Title: Sus scrofa Collagen type V alpha 2 chain (COL5A2)

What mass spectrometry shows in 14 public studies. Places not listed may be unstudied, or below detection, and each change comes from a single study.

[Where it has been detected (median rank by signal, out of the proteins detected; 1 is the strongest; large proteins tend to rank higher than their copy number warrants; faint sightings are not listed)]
  cartilage  no. 19 of 54 (1 study)
  breast  no. 250 of 2200 (1 study)
  longissimus dorsi muscle  no. 510 of 5100 (1 study)
  lung  no. 970 of 4600 (1 study)
  artery  no. 670 of 2100 (1 study)
  small intestine submucosa  no. 610 of 1300 (1 study)
  endometrium  no. 1400 of 5100 (1 study)
  lung lower lobe  no. 1100 of 3200 (1 study)
  vocal fold  no. 820 of 1600 (1 study)
  pancreas  no. 2100 of 6900 (1 study)
  lung upper lobe  no. 1500 of 2900 (1 study)
  granulosa cells  no. 1500 of 3100 (1 study)
  fermented sausage (Sus scrofa with Lactococcus lactis)  no. 1300 of 1900 (1 study)
  lung  no. 2300 of 4200 (2 studies, 950 to 3700)

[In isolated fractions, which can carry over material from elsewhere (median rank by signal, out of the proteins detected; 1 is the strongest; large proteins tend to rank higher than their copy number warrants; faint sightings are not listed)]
  breast, decellularized extracellular matrix  no. 52 of 1300 (1 study)
  small intestine, extracellular matrix  no. 46 of 700 (1 study)
  artery, decellularized extracellular matrix  no. 170 of 2400 (1 study)
  small intestine, decellularized extracellular matrix  no. 53 of 220 (1 study)
  stomach, extracellular matrix  no. 150 of 560 (1 study)

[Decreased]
  blood plasma of female Yorkshire pigs depleted of abundant proteins, 36 h into the experiment; abdominal sepsis with early APRV vs sham laparotomy: 2.1x (n=4)
  longissimus dorsi muscle of small-body Lijiang pigs; 6 months vs 0 months old, small-body Lijiang pigs: 2.9x (n=3)